**PE 18:2_18:3**

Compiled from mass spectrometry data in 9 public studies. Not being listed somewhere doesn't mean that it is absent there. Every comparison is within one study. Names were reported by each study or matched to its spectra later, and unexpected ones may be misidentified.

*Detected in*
aerial parts (Arabidopsis thaliana) | 1 study
shoot (Arabidopsis thaliana) | 1 study
head (Drosophila melanogaster) | 1 study
fruit (Fragaria x ananassa) | 1 study
MCF-7 cells (Homo sapiens) | 1 study
A549 cells (Homo sapiens) | 1 study
leaf (Lactuca sativa) | 1 study
liver (Macaca fascicularis) | 1 study
blood serum (Macaca fascicularis) | 1 study
hepatic portal vein serum (Macaca fascicularis) | 1 study
fruit (Malus domestica) | 1 study
liver (Mus musculus) | 1 study
spleen (Myotis lucifugus) | 1 study
spleen (Myotis lucifugus with Pseudogymnoascus destructans) | 1 study
white adipose tissue (Myotis lucifugus) | 1 study
leaf (Ocimum basilicum) | 1 study
aerial parts (Oryza sativa) | 1 study
fruit (Solanum lycopersicum) | 1 study
aerial parts (Solanum melongena) | 1 study

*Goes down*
chronic 10% CCl4 vs olive oil control, in liver of adult male mice: 6.6x (n=6)
acute 1% CCl4 vs olive oil control, in liver of adult male mice: 1.5x (n=6)
acute 5% CCl4 vs olive oil control, in liver of adult male mice: 1.7x (n=6)